# EIF3A (Eukaryotic translation initiation factor 3 subunit A), Xenopus laevis

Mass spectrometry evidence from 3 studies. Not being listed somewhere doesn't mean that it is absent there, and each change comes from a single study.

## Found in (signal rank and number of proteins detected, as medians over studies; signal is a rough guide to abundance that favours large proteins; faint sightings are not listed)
• oocytes; no. 710 of 5100 (1 study)
• animal cap blastomeres; no. 410 of 740 (1 study)

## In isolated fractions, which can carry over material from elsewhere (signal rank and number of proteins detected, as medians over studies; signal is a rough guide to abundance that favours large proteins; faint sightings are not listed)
• egg extract, sucrose gradient fraction; no. 18 of 2000 (1 study)

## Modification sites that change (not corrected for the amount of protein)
• S1332 phosphorylation (A0A974CBX2): Gwl depletion vs control antibody, 4 h after germinal vesicle breakdown [progesterone-matured Xenopus laevis oocytes injected with HA-TRIM21 mRNA]: quantified only in control GVBD+4h (n=5)
• T1333 phosphorylation (A0A974CBX2): Gwl depletion vs control antibody, at germinal vesicle breakdown [progesterone-matured Xenopus laevis oocytes injected with HA-TRIM21 mRNA]: quantified only in control GVBD (n=5)
• T1333 phosphorylation (A0A974CBX2): Gwl depletion vs control antibody, 4 h after germinal vesicle breakdown [progesterone-matured Xenopus laevis oocytes injected with HA-TRIM21 mRNA]: quantified only in control GVBD+4h (n=5)